## Bordetella pertussis Probable transcriptional regulator (BP0220)

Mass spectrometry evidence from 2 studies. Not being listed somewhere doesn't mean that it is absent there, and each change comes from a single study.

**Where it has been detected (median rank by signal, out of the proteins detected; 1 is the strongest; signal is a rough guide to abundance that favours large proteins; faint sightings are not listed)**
- cultured cells; no. 1400 of 2300 (1 study)

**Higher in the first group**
- iron-depleted vs iron-replete medium, wild type, in Bordetella pertussis Tohama I cultured in Steiner-Scholte medium: 3.2× (n=4)
- iron-depleted vs iron-replete medium, hfq mutant, in Bordetella pertussis Tohama I cultured in Steiner-Scholte medium: 2× (n=4)